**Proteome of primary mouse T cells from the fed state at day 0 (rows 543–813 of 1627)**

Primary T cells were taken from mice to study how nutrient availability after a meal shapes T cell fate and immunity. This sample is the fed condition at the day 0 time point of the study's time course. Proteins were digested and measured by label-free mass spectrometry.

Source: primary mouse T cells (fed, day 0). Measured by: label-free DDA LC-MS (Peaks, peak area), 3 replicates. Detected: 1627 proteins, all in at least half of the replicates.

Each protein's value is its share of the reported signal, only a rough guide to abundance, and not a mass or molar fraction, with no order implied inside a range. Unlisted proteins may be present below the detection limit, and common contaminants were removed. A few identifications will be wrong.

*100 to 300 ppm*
  Acadvl (Very long-chain specific acyl-CoA dehydrogenase, mitochondrial) [P50544]
  Actbl2 (Beta-actin-like protein 2) [Q8BFZ3]
  Actr3b (Actin-related protein 3B) [Q641P0]
  Add3 (Gamma-adducin) [Q9QYB5]
  Ak2 (Adenylate kinase 2, mitochondrial) [Q9WTP6]
  Anp32e (Acidic leucine-rich nuclear phosphoprotein 32 family member E) [P97822]
  Aprt (Adenine phosphoribosyltransferase) [P08030]
  Atp1a2 (Sodium/potassium-transporting ATPase subunit alpha-2) [Q6PIE5]
  Atp5f1d (ATP synthase F(1) complex subunit delta, mitochondrial) [Q9D3D9]
  Atp5me (ATP synthase F(0) complex subunit e, mitochondrial) [Q06185]
  Atp5mf (ATP synthase F(0) complex subunit f, mitochondrial) [P56135]
  Atp5pb (ATP synthase peripheral stalk subunit b, mitochondrial) [Q9CQQ7]
  Bdh1 (D-beta-hydroxybutyrate dehydrogenase, mitochondrial) [Q80XN0]
  Capg (Macrophage-capping protein) [P24452]
  Cdc42 (Cell division control protein 42 homolog) [P60766]
  Chd4 (Chromodomain-helicase-DNA-binding protein 4) [Q6PDQ2]
  Chmp4b (Charged multivesicular body protein 4b) [Q9D8B3]
  Cndp2 (Cytosolic non-specific dipeptidase) [Q9D1A2]
  Cse1l (Exportin-2) [Q9ERK4]
  Csk (Tyrosine-protein kinase CSK) [P41241]
  Cstf2 (Cleavage stimulation factor subunit 2) [Q8BIQ5]
  Ddost (Dolichyl-diphosphooligosaccharide--protein glycosyltransferase 48 kDa subunit) [O54734]
  Ddt (D-dopachrome decarboxylase) [O35215]
  Ddx39a (ATP-dependent RNA helicase DDX39A) [Q8VDW0]
  Dlat (Dihydrolipoyllysine-residue acetyltransferase component of pyruvate dehydrogenase complex, mitochondrial) [Q8BMF4]
  Dld (Dihydrolipoyl dehydrogenase, mitochondrial) [O08749]
  Edf1 (Endothelial differentiation-related factor 1) [Q9JMG1]
  Eif2s3y (Eukaryotic translation initiation factor 2 subunit 3, Y-linked) [Q9Z0N2]
  Eif3b (Eukaryotic translation initiation factor 3 subunit B) [Q8JZQ9]
  Eif3c (Eukaryotic translation initiation factor 3 subunit C) [Q8R1B4]
  Eprs1 (Bifunctional glutamate/proline--tRNA ligase) [Q8CGC7]
  Etfa (Electron transfer flavoprotein subunit alpha, mitochondrial) [Q99LC5]
  Farsa (Phenylalanine--tRNA ligase alpha subunit) [Q8C0C7]
  Fasn (Fatty acid synthase) [P19096]
  FRIL2_MOUSE (Ferritin light chain 2) [P49945]
  Gar1 (H/ACA ribonucleoprotein complex subunit 1) [Q9CY66]
  Glrx3 (Glutaredoxin-3) [Q9CQM9]
  Got1 (Aspartate aminotransferase, cytoplasmic) [P05201]
  H2-D1 (H-2 class I histocompatibility antigen, D-B alpha chain) [P01899]
  Hnrnpul1 (Heterogeneous nuclear ribonucleoprotein U-like protein 1) [Q8VDM6]
  Hpcal1 (Hippocalcin-like protein 1) [P62748]
  Hsd17b10 (3-hydroxyacyl-CoA dehydrogenase type-2) [O08756]
  Hsph1 (Heat shock protein 105 kDa) [Q61699]
  Idh2 (Isocitrate dehydrogenase [NADP], mitochondrial) [P54071]
  Ilf2 (Interleukin enhancer-binding factor 2) [Q9CXY6]
  Ilf3 (Interleukin enhancer-binding factor 3) [Q9Z1X4]
  Immt (MICOS complex subunit Mic60) [Q8CAQ8]
  Kars1 (Lysine--tRNA ligase) [Q99MN1]
  Lsm2 (U6 snRNA-associated Sm-like protein LSm2) [O35900]
  Lypla1 (Acyl-protein thioesterase 1) [P97823]
  Mcm5 (DNA replication licensing factor MCM5) [P49718]
  Mcm7 (DNA replication licensing factor MCM7) [Q61881]
  Me2 (NAD-dependent malic enzyme, mitochondrial) [Q99KE1]
  Mndal (Myeloid cell nuclear differentiation antigen-like protein) [D0QMC3]
  Mtap (S-methyl-5'-thioadenosine phosphorylase) [Q9CQ65]
  Mtrex (Exosome RNA helicase MTR4) [Q9CZU3]
  Nans (N-acetylneuraminate-9-phosphate synthase) [Q99J77]
  Ndufs1 (NADH-ubiquinone oxidoreductase 75 kDa subunit, mitochondrial) [Q91VD9]
  Nudt21 (Cleavage and polyadenylation specificity factor subunit 5) [Q9CQF3]
  Oxct1 (Succinyl-CoA:3-ketoacid coenzyme A transferase 1, mitochondrial) [Q9D0K2]
  Paics (Bifunctional phosphoribosylaminoimidazole carboxylase/phosphoribosylaminoimidazole succinocarboxamide synthetase) [Q9DCL9]
  Pfas (Phosphoribosylformylglycinamidine synthase) [Q5SUR0]
  Pgam1 (Phosphoglycerate mutase 1) [Q9DBJ1]
  Plec (Plectin) [Q9QXS1]
  Pnp (Purine nucleoside phosphorylase) [P23492]
  Poldip3 (Polymerase delta-interacting protein 3) [Q8BG81]
  Ppa1 (Inorganic pyrophosphatase) [Q9D819]
  Ppp1cb (Serine/threonine-protein phosphatase PP1-beta catalytic subunit) [P62141]
  Prkcsh (Glucosidase 2 subunit beta) [O08795]
  Psmc1 (26S proteasome regulatory subunit 4) [P62192]
  Psmd14 (26S proteasome non-ATPase regulatory subunit 14) [O35593]
  Psmd3 (26S proteasome non-ATPase regulatory subunit 3) [P14685]
  Psmd5 (26S proteasome non-ATPase regulatory subunit 5) [Q8BJY1]
  Ptbp3 (Polypyrimidine tract-binding protein 3) [Q8BHD7]
  Rad23b (UV excision repair protein RAD23 homolog B) [P54728]
  Ranbp1 (Ran-specific GTPase-activating protein) [P34022]
  Rpl10l (Large ribosomal subunit protein uL16-like) [P86048]
  Rpl18a (Large ribosomal subunit protein eL20) [P62717]
  Rpl38 (Large ribosomal subunit protein eL38) [Q9JJI8]
  Rpn2 (Dolichyl-diphosphooligosaccharide--protein glycosyltransferase subunit 2) [Q9DBG6]
  Rps15a (Small ribosomal subunit protein uS8) [P62245]
  Rps23 (Small ribosomal subunit protein uS12) [P62267]
  Rps27 (Small ribosomal subunit protein eS27) [Q6ZWU9]
  Rsl1d1 (Ribosomal L1 domain-containing protein 1) [Q8BVY0]
  S100a13 (Protein S100-A13) [P97352]
  Safb (Scaffold attachment factor B1) [D3YXK2]
  Sbds (Ribosome maturation protein SBDS) [P70122]
  Sdhb (Succinate dehydrogenase [ubiquinone] iron-sulfur subunit, mitochondrial) [Q9CQA3]
  Septin11 (Septin-11) [Q8C1B7]
  Sf3b4 (Splicing factor 3B subunit 4) [Q8QZY9]
  Sh3bp1 (SH3 domain-binding protein 1) [P55194]
  Slc25a11 (Mitochondrial 2-oxoglutarate/malate carrier protein) [Q9CR62]
  Smc1a (Structural maintenance of chromosomes protein 1A) [Q9CU62]
  Snrnp70 (U1 small nuclear ribonucleoprotein 70 kDa) [Q62376]
  Snrpb (Small nuclear ribonucleoprotein-associated protein B) [P27048]
  Snrpd2 (Small nuclear ribonucleoprotein Sm D2) [P62317]
  Sp110 (Sp110 nuclear body protein) [Q8BVK9]
  Spr (Sepiapterin reductase) [Q64105]
  Srm (Spermidine synthase) [Q64674]
  Srrm1 (Serine/arginine repetitive matrix protein 1) [Q52KI8]
  Stk10 (Serine/threonine-protein kinase 10) [O55098]
  Stk3 (Serine/threonine-protein kinase 3) [Q9JI10]
  Suclg2 (Succinate--CoA ligase [GDP-forming] subunit beta, mitochondrial) [Q9Z2I8]
  Supt5h (Transcription elongation factor SPT5) [O55201]
  Tcea1 (Transcription elongation factor A protein 1) [P10711]
  Tgtp1 (T-cell-specific guanine nucleotide triphosphate-binding protein 1) [Q62293]
  Themis (Protein THEMIS) [Q8BGW0]
  Thumpd1 (THUMP domain-containing protein 1) [Q99J36]
  Tmed10 (Transmembrane emp24 domain-containing protein 10) [Q9D1D4]
  Tmod3 (Tropomodulin-3) [Q9JHJ0]
  Tomm34 (Mitochondrial import receptor subunit TOM34) [Q9CYG7]
  Top1 (DNA topoisomerase 1) [Q04750]
  Tpr (Nucleoprotein TPR) [F6ZDS4]
  Ubtf (Nucleolar transcription factor 1) [P25976]
  Vps35 (Vacuolar protein sorting-associated protein 35) [Q9EQH3]
  Was (Actin nucleation-promoting factor WAS) [P70315]
  Xrn2 (5'-3' exoribonuclease 2) [Q9DBR1]
  Zap70 (Tyrosine-protein kinase ZAP-70) [P43404]
  Znf207 (BUB3-interacting and GLEBS motif-containing protein ZNF207) [Q9JMD0]

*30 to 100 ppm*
  Acaa1a (3-ketoacyl-CoA thiolase A, peroxisomal) [Q921H8]
  Acadl (Long-chain specific acyl-CoA dehydrogenase, mitochondrial) [P51174]
  Add1 (Alpha-adducin) [Q9QYC0]
  Adrm1 (Proteasomal ubiquitin receptor ADRM1) [Q9JKV1]
  Ahsa1 (Activator of 90 kDa heat shock protein ATPase homolog 1) [Q8BK64]
  Akr1a1 (Aldo-keto reductase family 1 member A1) [Q9JII6]
  Ankrd44 (Serine/threonine-protein phosphatase 6 regulatory ankyrin repeat subunit B) [B2RXR6]
  Anxa7 (Annexin A7) [Q07076]
  Ap1b1 (AP-1 complex subunit beta-1) [O35643]
  Atox1 (Copper transport protein ATOX1) [O08997]
  Atp5mk (ATP synthase F(0) complex subunit k, mitochondrial) [Q78IK2]
  Atp5pf (ATP synthase peripheral stalk subunit F6, mitochondrial) [P97450]
  Bax (Apoptosis regulator BAX) [Q07813]
  Blvra (Biliverdin reductase A) [Q9CY64]
  C1qbp (Complement component 1 Q subcomponent-binding protein, mitochondrial) [O35658]
  Cacybp (Calcyclin-binding protein) [Q9CXW3]
  Capns1 (Calpain small subunit 1) [O88456]
  Cast (Calpastatin) [P51125]
  Cbx1 (Chromobox protein homolog 1) [P83917]
  Cd3e (T-cell surface glycoprotein CD3 epsilon chain) [P22646]
  Cd8b (T-cell surface glycoprotein CD8 beta chain) [P10300]
  Copa (Coatomer subunit alpha) [Q8CIE6]
  Copb1 (Coatomer subunit beta) [Q9JIF7]
  Copb2 (Coatomer subunit beta') [O55029]
  Coro7 (Coronin-7) [Q9D2V7]
  Cox5a (Cytochrome c oxidase subunit 5A, mitochondrial) [P12787]
  Cpne1 (Copine-1) [Q8C166]
  Csrp1 (Cysteine and glycine-rich protein 1) [P97315]
  Cstb (Cystatin-B) [Q62426]
  Ctsb (Cathepsin B) [P10605]
  Cybc1 (Cytochrome b-245 chaperone 1) [Q3TYS2]
  Cyc1 (Cytochrome c1, heme protein, mitochondrial) [Q9D0M3]
  D1Pas1 (Putative ATP-dependent RNA helicase Pl10) [P16381]
  Ddx1 (ATP-dependent RNA helicase DDX1) [Q91VR5]
  Ddx19a (ATP-dependent RNA helicase DDX19A) [Q61655]
  Ddx3x (ATP-dependent RNA helicase DDX3X) [Q62167]
  Ddx6 (Probable ATP-dependent RNA helicase DDX6) [P54823]
  Dnaja1 (DnaJ homolog subfamily A member 1) [P63037]
  Dpf2 (Zinc finger protein ubi-d4) [Q61103]
  Dpp3 (Dipeptidyl peptidase 3) [Q99KK7]
  Dr1 (Protein Dr1) [Q91WV0]
  Eci1 (Enoyl-CoA delta isomerase 1, mitochondrial) [P42125]
  Ehd3 (EH domain-containing protein 3) [Q9QXY6]
  Eif2s2 (Eukaryotic translation initiation factor 2 subunit 2) [Q99L45]
  Eif3d (Eukaryotic translation initiation factor 3 subunit D) [O70194]
  Eif4a2 (Eukaryotic initiation factor 4A-II) [P10630]
  Eif4b (Eukaryotic translation initiation factor 4B) [Q8BGD9]
  Eif5 (Eukaryotic translation initiation factor 5) [P59325]
  Eif5a2 (Eukaryotic translation initiation factor 5A-2) [Q8BGY2]
  Eif6 (Eukaryotic translation initiation factor 6) [O55135]
  Erap1 (Endoplasmic reticulum aminopeptidase 1) [Q9EQH2]
  Ermn (Ermin) [Q5EBJ4]
  Farsb (Phenylalanine--tRNA ligase beta subunit) [Q9WUA2]
  Fau (Ubiquitin-like FUBI-ribosomal protein eS30 fusion protein) [P62862]
  Fis1 (Mitochondrial fission 1 protein) [Q9CQ92]
  G6pdx (Glucose-6-phosphate 1-dehydrogenase X) [Q00612]
  Gars1 (Glycine--tRNA ligase) [Q9CZD3]
  Gart (Trifunctional purine biosynthetic protein adenosine-3) [Q64737]
  Glipr2 (Golgi-associated plant pathogenesis-related protein 1) [Q9CYL5]
  Gm2a (Ganglioside GM2 activator) [Q60648]
  Gmfg (Glia maturation factor gamma) [Q9ERL7]
  Gpd1l (Glycerol-3-phosphate dehydrogenase 1-like protein) [Q3ULJ0]
  Grb2 (Growth factor receptor-bound protein 2) [Q60631]
  Gsn (Gelsolin) [P13020]
  Gsr (Glutathione reductase, mitochondrial) [P47791]
  Gtf2f1 (General transcription factor IIF subunit 1) [Q3THK3]
  H2-L (H-2 class I histocompatibility antigen, L-D alpha chain) [P01897]
  H2-Q7 (H-2 class I histocompatibility antigen, Q7 alpha chain) [P14429]
  Hars1 (Histidine--tRNA ligase, cytoplasmic) [Q61035]
  Hdac1 (Histone deacetylase 1) [O09106]
  Hexb (Beta-hexosaminidase subunit beta) [P20060]
  Hmgn1 (Non-histone chromosomal protein HMG-14) [P18608]
  Hnrnph1 (Heterogeneous nuclear ribonucleoprotein H) [O35737]
  Ifi35 (Interferon-induced 35 kDa protein homolog) [Q9D8C4]
  Ikzf1 (DNA-binding protein Ikaros) [Q03267]
  Irgm1 (Immunity-related GTPase family M protein 1) [Q60766]
  Isyna1 (Inositol-3-phosphate synthase 1) [Q9JHU9]
  Ivd (Isovaleryl-CoA dehydrogenase, mitochondrial) [Q9JHI5]
  Kbtbd11 (Kelch repeat and BTB domain-containing protein 11) [Q8BNW9]
  Ldhb (L-lactate dehydrogenase B chain) [P16125]
  Lgals9 (Galectin-9) [O08573]
  Lsm3 (U6 snRNA-associated Sm-like protein LSm3) [P62311]
  Magohb (Protein mago nashi homolog 2) [Q9CQL1]
  Map4 (Microtubule-associated protein 4) [P27546]
  Mecp2 (Methyl-CpG-binding protein 2) [Q9Z2D6]
  Mical1 ([F-actin]-monooxygenase MICAL1) [Q8VDP3]
  Mob1a (MOB kinase activator 1A) [Q921Y0]
  Mri1 (Methylthioribose-1-phosphate isomerase) [Q9CQT1]
  Mtch2 (Mitochondrial carrier homolog 2) [Q791V5]
  Nhp2 (H/ACA ribonucleoprotein complex subunit 2) [Q9CRB2]
  Nit2 (Omega-amidase NIT2) [Q9JHW2]
  Nme1 (Nucleoside diphosphate kinase A) [P15532]
  Nup93 (Nuclear pore complex protein Nup93) [Q8BJ71]
  Ogdh (2-oxoglutarate dehydrogenase complex component E1) [Q60597]
  Pafah1b1 (Platelet-activating factor acetylhydrolase IB subunit beta) [P63005]
  Pdha1 (Pyruvate dehydrogenase E1 component subunit alpha, somatic form, mitochondrial) [P35486]
  Pdia6 (Protein disulfide-isomerase A6) [Q922R8]
  Pfkp (ATP-dependent 6-phosphofructokinase, platelet type) [Q9WUA3]
  Pnkp (Bifunctional polynucleotide phosphatase/kinase) [Q9JLV6]
  Ppid (Peptidyl-prolyl cis-trans isomerase D) [Q9CR16]
  Ppih (Peptidyl-prolyl cis-trans isomerase H) [Q9D868]
  Ppm1g (Protein phosphatase 1G) [Q61074]
  Ppp1r7 (Protein phosphatase 1 regulatory subunit 7) [Q3UM45]
  Ppp2cb (Serine/threonine-protein phosphatase 2A catalytic subunit beta isoform) [P62715]
  Prdx3 (Thioredoxin-dependent peroxide reductase, mitochondrial) [P20108]
  Prep (Prolyl endopeptidase) [Q9QUR6]
  Prg2 (Bone marrow proteoglycan) [Q61878]
  Psmb9 (Proteasome subunit beta type-9) [O35522]
  Psmc2 (26S proteasome regulatory subunit 7) [P46471]
  Psmc3 (26S proteasome regulatory subunit 6A) [O88685]
  Psmd1 (26S proteasome non-ATPase regulatory subunit 1) [Q3TXS7]
  Psmd13 (26S proteasome non-ATPase regulatory subunit 13) [Q9WVJ2]
  Psmd2 (26S proteasome non-ATPase regulatory subunit 2) [Q8VDM4]
  Pygb (Glycogen phosphorylase, brain form) [Q8CI94]
  Qars1 (Glutamine--tRNA ligase) [Q8BML9]
  Rab5c (Ras-related protein Rab-5C) [P35278]
  Ranbp2 (E3 SUMO-protein ligase RanBP2) [Q9ERU9]
  Rangap1 (Ran GTPase-activating protein 1) [P46061]
  Rars1 (Arginine--tRNA ligase, cytoplasmic) [Q9D0I9]
  Raver1 (Ribonucleoprotein PTB-binding 1) [Q9CW46]
  Rbm3 (RNA-binding protein 3) [O89086]
  Rnh1 (Ribonuclease inhibitor) [Q91VI7]
  Rpa1 (Replication protein A 70 kDa DNA-binding subunit) [Q8VEE4]
  Rpl29 (Large ribosomal subunit protein eL29) [P47915]
  Rpl30 (Large ribosomal subunit protein eL30) [P62889]
  Rtcb (RNA-splicing ligase RtcB homolog) [Q99LF4]
  S100a11 (Protein S100-A11) [P50543]
  Sae1 (SUMO-activating enzyme subunit 1) [Q9R1T2]
  Sart3 (Spliceosome associated factor 3, U4/U6 recycling protein) [Q9JLI8]
  Scp2 (Sterol carrier protein 2) [P32020]
  Sfxn1 (Sideroflexin-1) [Q99JR1]
  Slc25a13 (Electrogenic aspartate/glutamate antiporter SLC25A13, mitochondrial) [Q9QXX4]
  Smarcc1 (SWI/SNF complex subunit SMARCC1) [P97496]
  Smchd1 (Structural maintenance of chromosomes flexible hinge domain-containing protein 1) [Q6P5D8]
  Snx2 (Sorting nexin-2) [Q9CWK8]
  Snx5 (Sorting nexin-5) [Q9D8U8]
  Spcs2 (Signal peptidase complex subunit 2) [Q9CYN2]
  Srsf6 (Serine/arginine-rich splicing factor 6) [Q3TWW8]
  Stmn1 (Stathmin) [P54227]
  Sucla2 (Succinate--CoA ligase [ADP-forming] subunit beta, mitochondrial) [Q9Z2I9]
  Sugt1 (Protein SGT1 homolog) [Q9CX34]
  Sumo1 (Small ubiquitin-related modifier 1) [P63166]
  Tagln3 (Transgelin-3) [Q9R1Q8]
  Thop1 (Thimet oligopeptidase) [Q8C1A5]
  Timm13 (Mitochondrial import inner membrane translocase subunit Tim13) [P62075]
  Tor1aip1 (Torsin-1A-interacting protein 1) [Q921T2]
  Trap1 (Heat shock protein 75 kDa, mitochondrial) [Q9CQN1]
  Txnl1 (Thioredoxin-like protein 1) [Q8CDN6]
  Uba2 (SUMO-activating enzyme subunit 2) [Q9Z1F9]
  Wipf1 (WAS/WASL-interacting protein family member 1) [Q8K1I7]
  Xpo1 (Exportin-1) [Q6P5F9]
  Zbp1 (Z-DNA-binding protein 1) [Q9QY24]